## PE P-18:0_18:3

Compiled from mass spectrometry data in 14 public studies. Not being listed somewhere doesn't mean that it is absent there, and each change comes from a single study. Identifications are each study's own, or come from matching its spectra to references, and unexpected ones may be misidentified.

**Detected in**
- blood plasma (Mus musculus)  3 studies
- blood plasma (Homo sapiens)  2 studies
- whole body (Haemonchus contortus)  1 study
- MCF-7 cells (Homo sapiens)  1 study
- A549 cells (Homo sapiens)  1 study
- HT-1080 cells (Homo sapiens)  1 study
- heart (Mus musculus)  1 study
- bone marrow-derived macrophages (Mus musculus)  1 study
- heart ventricle (Mus musculus)  1 study
- spleen (Myotis lucifugus)  1 study
- spleen (Myotis lucifugus with Pseudogymnoascus destructans)  1 study
- white adipose tissue (Myotis lucifugus)  1 study

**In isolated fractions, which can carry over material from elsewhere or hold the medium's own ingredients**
- skeletal muscle, mitochondria (Homo sapiens)  1 study
- kidney cortex, mitochondria (Rattus norvegicus)  1 study

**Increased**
- human A549 lung cancer cells with doxycycline-inducible NRF2 shRNA and rescue construct | doxycycline vs no doxycycline, full-length NRF2 construct | 1.8x (n=4)
- human A549 lung cancer cells with doxycycline-inducible NRF2 shRNA and rescue construct | full-length NRF2 vs luciferase construct, both with doxycycline | 1.7x (n=4)
- bone marrow-derived macrophages from male C57BL/6J mice | TLR2 ligand (48 h) vs untreated | 1.6x (n=4)
- bone marrow-derived macrophages from male C57BL/6J mice | TLR4 ligand (48 h) vs untreated | 1.5x (n=4)
- bone marrow-derived macrophages from male C57BL/6J mice | TLR7 ligand (48 h) vs untreated | 2.4x (n=4)
- bone marrow-derived macrophages from male C57BL/6J mice | TLR9 ligand (48 h) vs untreated | 2.1x (n=4)
- bone marrow-derived macrophages differentiated in culture from C57BL/6J mice | TLR7 ligand (48 h) vs untreated | 2x (n=4)
- bone marrow-derived macrophages from C57BL/6J mice | TLR2 ligand (48 h) vs untreated, TRIF knockout | 1.9x (n=4)
- bone marrow-derived macrophages from C57BL/6J mice | TLR7 ligand (48 h) vs untreated | 1.5x (n=4)
- ventricles of 26-week-old female mice | alkylglycerol diet vs standard chow, in dilated cardiomyopathy | 3.4x (n=7)
- ventricles of 26-week-old female mice | alkylglycerol diet vs standard chow, in non-transgenic mice | 4x (n=11)
- ventricles of 26-week-old male mice | alkylglycerol diet vs standard chow, in dilated cardiomyopathy | 2.9x (n=8)
- ventricles of 26-week-old male mice | alkylglycerol diet vs standard chow, in non-transgenic mice | 3.5x (n=7)